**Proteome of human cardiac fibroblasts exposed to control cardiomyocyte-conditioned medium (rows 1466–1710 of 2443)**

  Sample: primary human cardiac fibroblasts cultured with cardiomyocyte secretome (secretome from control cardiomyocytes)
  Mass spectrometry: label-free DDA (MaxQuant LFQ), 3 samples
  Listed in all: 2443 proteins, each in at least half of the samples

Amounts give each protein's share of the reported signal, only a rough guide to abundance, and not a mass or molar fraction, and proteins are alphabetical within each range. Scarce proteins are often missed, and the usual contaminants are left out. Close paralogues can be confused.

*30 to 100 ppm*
  AAK1 – AP2-associated protein kinase 1
  ABCD3 – ATP-binding cassette sub-family D member 3
  ABHD10 – Palmitoyl-protein thioesterase ABHD10, mitochondrial
  ACAD9 – Complex I assembly factor ACAD9, mitochondrial
  ACIN1 – Apoptotic chromatin condensation inducer in the nucleus
  ACOT1/ACOT2 – Acyl-coenzyme A thioesterase 1
  ACOT13 – Acyl-coenzyme A thioesterase 13
  ACOX1 – Peroxisomal acyl-coenzyme A oxidase 1
  ACTL6A – Actin-like protein 6A
  ADRM1 – Proteasomal ubiquitin receptor ADRM1
  ADSS2 – Adenylosuccinate synthetase isozyme 2
  AK4 – Adenylate kinase 4, mitochondrial
  AKT1 – RAC-alpha serine/threonine-protein kinase
  ALAD – Delta-aminolevulinic acid dehydratase
  ALDH3A2 – Aldehyde dehydrogenase family 3 member A2
  AMPD2 – AMP deaminase 2
  ANP32E – Acidic leucine-rich nuclear phosphoprotein 32 family member E
  APOE – Apolipoprotein E
  ARFIP1 – Arfaptin-1
  ARHGEF1 – Rho guanine nucleotide exchange factor 1
  ARMT1 – Damage-control phosphatase ARMT1
  ATG3 – Ubiquitin-like-conjugating enzyme ATG3
  ATP13A1 – Endoplasmic reticulum transmembrane helix translocase
  ATP5ME – ATP synthase F(0) complex subunit e, mitochondrial
  ATP6AP2 – Renin receptor
  ATP6V0D1 – V-type proton ATPase subunit d 1
  ATP6V1D – V-type proton ATPase subunit D
  BAG6 – Large proline-rich protein BAG6
  BCAT2 – Branched-chain-amino-acid aminotransferase, mitochondrial
  BRIX1 – Ribosome biogenesis protein BRX1 homolog
  C1orf198 – Uncharacterized protein C1orf198
  C3 – Complement C3
  CCDC50 – Coiled-coil domain-containing protein 50
  CCDC6 – Coiled-coil domain-containing protein 6
  CCN1 – CCN family member 1
  CDK5 – Cyclin-dependent kinase 5
  CHCHD2/CHCHD2P9 – Coiled-coil-helix-coiled-coil-helix domain-containing protein 2
  CHCHD3 – MICOS complex subunit MIC19
  CHD4 – Chromodomain-helicase-DNA-binding protein 4
  CIAPIN1 – Anamorsin
  CMAS – N-acylneuraminate cytidylyltransferase
  COL14A1 – Collagen alpha-1(XIV) chain
  COPZ1 – Coatomer subunit zeta-1
  CRABP2 – Cellular retinoic acid-binding protein 2
  CTBP1 – C-terminal-binding protein 1
  CYRIB – CYFIP-related Rac1 interactor B
  DCTD – Deoxycytidylate deaminase
  DDAH1 – N(G),N(G)-dimethylarginine dimethylaminohydrolase 1
  DDX21 – Nucleolar RNA helicase 2
  DDX23 – Probable ATP-dependent RNA helicase DDX23
  DDX42 – ATP-dependent RNA helicase DDX42
  DEK – Protein DEK
  DNAJB4 – DnaJ homolog subfamily B member 4
  DNAJC8 – DnaJ homolog subfamily C member 8
  DOCK7 – Dedicator of cytokinesis protein 7
  DPM1 – Dolichol-phosphate mannosyltransferase subunit 1
  DRG2 – Developmentally-regulated GTP-binding protein 2
  DTYMK – Thymidylate kinase
  DYNC1LI1 – Cytoplasmic dynein 1 light intermediate chain 1
  ECI1 – Enoyl-CoA delta isomerase 1, mitochondrial
  EDC4 – Enhancer of mRNA-decapping protein 4
  EIF2AK2 – Interferon-induced, double-stranded RNA-activated protein kinase
  EIF2B1 – Translation initiation factor eIF2B subunit alpha
  EIF3J – Eukaryotic translation initiation factor 3 subunit J
  EMC7 – Endoplasmic reticulum membrane protein complex subunit 7
  EPDR1 – Mammalian ependymin-related protein 1
  EPN1 – Epsin-1
  ERC1 – ELKS/Rab6-interacting/CAST family member 1
  ERLIN1 – Erlin-1
  EXOC7 – Exocyst complex component 7
  FABP3 – Fatty acid-binding protein, heart
  FAM98B – Protein FAM98B
  FBLN5 – Fibulin-5
  FDFT1 – Squalene synthase
  FECH – Ferrochelatase, mitochondrial
  FKBP2 – Peptidyl-prolyl cis-trans isomerase FKBP2
  FKBP8 – Peptidyl-prolyl cis-trans isomerase FKBP8
  FNTA – Protein farnesyltransferase/geranylgeranyltransferase type-1 subunit alpha
  GGT5 – Glutathione hydrolase 5 proenzyme
  GLO1 – Lactoylglutathione lyase
  GMPR2 – GMP reductase 2
  GOLT1B – Vesicle transport protein GOT1B
  GOPC – Golgi-associated PDZ and coiled-coil motif-containing protein
  GORASP2 – Golgi reassembly-stacking protein 2
  GOSR2 – Golgi SNAP receptor complex member 2
  GSTM1/GSTM4 – Glutathione S-transferase Mu 1
  GYG1 – Glycogenin-1
  HDAC2 – Histone deacetylase 2
  HGS – Hepatocyte growth factor-regulated tyrosine kinase substrate
  HSDL2 – Hydroxysteroid dehydrogenase-like protein 2
  HSPB6 – Heat shock protein beta-6
  IAH1 – Isoamyl acetate-hydrolyzing esterase 1 homolog
  IDI1 – Isopentenyl-diphosphate Delta-isomerase 1
  ILVBL – 2-hydroxyacyl-CoA lyase 2
  IPO4 – Importin-4
  IST1 – IST1 homolog
  IVD – Isovaleryl-CoA dehydrogenase, mitochondrial
  JPT2 – Jupiter microtubule associated homolog 2
  JUP – Junction plakoglobin
  KHDRBS1 – KH domain-containing, RNA-binding, signal transduction-associated protein 1
  KPNA3 – Importin subunit alpha-4
  L3HYPDH – Trans-3-hydroxy-L-proline dehydratase
  LAMB2 – Laminin subunit beta-2
  LANCL1 – Glutathione S-transferase LANCL1
  LARP1 – La-related protein 1
  LGMN – Legumain
  LMF2 – Lipase maturation factor 2
  LPCAT2 – Lysophosphatidylcholine acyltransferase 2
  LSM4 – U6 snRNA-associated Sm-like protein LSm4
  LTBP1 – Latent-transforming growth factor beta-binding protein 1
  LUZP1 – Leucine zipper protein 1
  LYPLA1 – Acyl-protein thioesterase 1
  M6PR – Cation-dependent mannose-6-phosphate receptor
  MAN2B2 – Epididymis-specific alpha-mannosidase
  MANBA – Beta-mannosidase
  MAP1S – Microtubule-associated protein 1S
  MAP2K1 – Dual specificity mitogen-activated protein kinase kinase 1
  MAP4K4 – Mitogen-activated protein kinase kinase kinase kinase 4
  MBOAT7 – Membrane-bound acylglycerophosphatidylinositol O-acyltransferase MBOAT7
  MCU – Calcium uniporter protein, mitochondrial
  MESD – LRP chaperone MESD
  METAP1 – Methionine aminopeptidase 1
  MFF – Mitochondrial fission factor
  MFGE8 – Lactadherin
  MICAL2 – [F-actin]-monooxygenase MICAL2
  MPI – Mannose-6-phosphate isomerase
  MYG1 – MYG1 exonuclease
  MYO1E – Unconventional myosin-Ie
  NAE1 – NEDD8-activating enzyme E1 regulatory subunit
  NDUFB4 – NADH dehydrogenase [ubiquinone] 1 beta subcomplex subunit 4
  NEXN – Nexilin
  NOTCH2 – Neurogenic locus notch homolog protein 2
  NRBP1 – Nuclear receptor-binding protein
  NRDC – Nardilysin
  NUP155 – Nuclear pore complex protein Nup155
  NUTF2 – Nuclear transport factor 2
  OCIAD1 – OCIA domain-containing protein 1
  OCIAD2 – OCIA domain-containing protein 2
  OPA1 – Dynamin-like GTPase OPA1, mitochondrial
  PAFAH1B3 – Platelet-activating factor acetylhydrolase IB subunit alpha1
  PALMD – Palmdelphin
  PC – Pyruvate carboxylase, mitochondrial
  PFAS – Phosphoribosylformylglycinamidine synthase
  PI4K2A – Phosphatidylinositol 4-kinase type 2-alpha
  PITPNA – Phosphatidylinositol transfer protein alpha isoform
  PLAA – Phospholipase A-2-activating protein
  PMM2 – Phosphomannomutase 2
  PMPCA – Mitochondrial-processing peptidase subunit alpha
  PNPO – Pyridoxine-5'-phosphate oxidase
  POGLUT1 – Protein O-glucosyltransferase 1
  POGLUT3 – Protein O-glucosyltransferase 3
  PPCS – Phosphopantothenate--cysteine ligase
  PPM1F – Protein phosphatase 1F
  PPME1 – Protein phosphatase methylesterase 1
  PPP2R5D – Serine/threonine-protein phosphatase 2A 56 kDa regulatory subunit delta isoform
  PRKAA1 – 5'-AMP-activated protein kinase catalytic subunit alpha-1
  PRKRA – Interferon-inducible double-stranded RNA-dependent protein kinase activator A
  PRPF31 – U4/U6 small nuclear ribonucleoprotein Prp31
  PSMD9 – 26S proteasome non-ATPase regulatory subunit 9
  PTGFRN – Prostaglandin F2 receptor negative regulator
  PTPN23 – Tyrosine-protein phosphatase non-receptor type 23
  RAB3GAP2 – Rab3 GTPase-activating protein non-catalytic subunit
  RABGGTA – Geranylgeranyl transferase type-2 subunit alpha
  RAD23B – UV excision repair protein RAD23 homolog B
  RBM4/RBM4B – RNA-binding protein 4
  ROCK2 – Rho-associated protein kinase 2
  RRAGA – Ras-related GTP-binding protein A
  SEC14L2 – SEC14-like protein 2
  SEC16A – Protein transport protein Sec16A
  SEPHS1 – Selenide, water dikinase 1
  SGPL1 – Sphingosine-1-phosphate lyase 1
  SLC12A2 – Solute carrier family 12 member 2
  SMPD1 – Sphingomyelin phosphodiesterase
  SNAP23 – Synaptosomal-associated protein 23
  SNRPA1 – U2 small nuclear ribonucleoprotein A'
  SPATS2L – SPATS2-like protein
  SPCS1 – Signal peptidase complex subunit 1
  SPTLC1 – Serine palmitoyltransferase 1
  SSRP1 – FACT complex subunit SSRP1
  STAU1 – Double-stranded RNA-binding protein Staufen homolog 1
  STING1 – Stimulator of interferon genes protein
  STRN3 – Striatin-3
  STX4 – Syntaxin-4
  SUCLA2 – Succinate--CoA ligase [ADP-forming] subunit beta, mitochondrial
  TBCB – Tubulin-folding cofactor B
  TCEA1 – Transcription elongation factor A protein 1
  TECR – Very-long-chain enoyl-CoA reductase
  THOP1 – Thimet oligopeptidase
  TIPRL – TIP41-like protein
  TM9SF4 – Transmembrane 9 superfamily member 4
  TMED4 – Transmembrane emp24 domain-containing protein 4
  TMEM214 – Transmembrane protein 214
  TMEM33 – Transmembrane protein 33
  TOM1 – Target of Myb1 membrane trafficking protein
  TOMM40 – Mitochondrial import receptor subunit TOM40 homolog
  TOP1 – DNA topoisomerase 1
  TTLL12 – Tubulin--tyrosine ligase-like protein 12
  UBA5 – Ubiquitin-like modifier-activating enzyme 5
  UBE3C – Ubiquitin-protein ligase E3C
  UBFD1 – Ubiquitin domain-containing protein UBFD1
  UBLCP1 – Ubiquitin-like domain-containing CTD phosphatase 1
  UBXN4 – UBX domain-containing protein 4
  UFC1 – Ubiquitin-fold modifier-conjugating enzyme 1
  UMPS – Uridine 5'-monophosphate synthase
  UTRN – Utrophin
  VASN – Vasorin
  VBP1 – Prefoldin subunit 3
  WASHC4 – WASH complex subunit 4
  WASHC5 – WASH complex subunit 5
  XPOT – Exportin-T

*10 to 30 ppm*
  ACSF2 – Medium-chain acyl-CoA ligase ACSF2, mitochondrial
  AFAP1 – Actin filament-associated protein 1
  AIP – AH receptor-interacting protein
  AP3S1 – AP-3 complex subunit sigma-1
  CCAR1 – Cell division cycle and apoptosis regulator protein 1
  CLIP1 – CAP-Gly domain-containing linker protein 1
  CLN5 – Bis(monoacylglycero)phosphate synthase CLN5
  COPG2 – Coatomer subunit gamma-2
  DCN – Decorin
  ITPA – Inosine triphosphate pyrophosphatase
  LDLR – Low-density lipoprotein receptor
  MYBBP1A – Myb-binding protein 1A
  NAA50 – N-alpha-acetyltransferase 50
  NDUFB5 – NADH dehydrogenase [ubiquinone] 1 beta subcomplex subunit 5, mitochondrial
  NPC1 – NPC intracellular cholesterol transporter 1
  NSUN2 – RNA cytosine C(5)-methyltransferase NSUN2
  NUP133 – Nuclear pore complex protein Nup133
  PDXDC1 – Pyridoxal-dependent decarboxylase domain-containing protein 1
  PFDN2 – Prefoldin subunit 2
  PLPBP – Pyridoxal phosphate homeostasis protein
  PRKAG1 – 5'-AMP-activated protein kinase subunit gamma-1
  PRRC2C – Protein PRRC2C
  RPA1 – Replication protein A 70 kDa DNA-binding subunit
  SEL1L – Protein sel-1 homolog 1
  SEPTIN8 – Septin-8
  SMU1 – WD40 repeat-containing protein SMU1
  SNRPC – U1 small nuclear ribonucleoprotein C
  STX5 – Syntaxin-5
  STXBP1 – Syntaxin-binding protein 1
  STXBP3 – Syntaxin-binding protein 3
  TBCD – Tubulin-specific chaperone D
  TCERG1 – Transcription elongation regulator 1
  TOP2B – DNA topoisomerase 2-beta
  UQCR10 – Cytochrome b-c1 complex subunit 9
  YES1 – Tyrosine-protein kinase Yes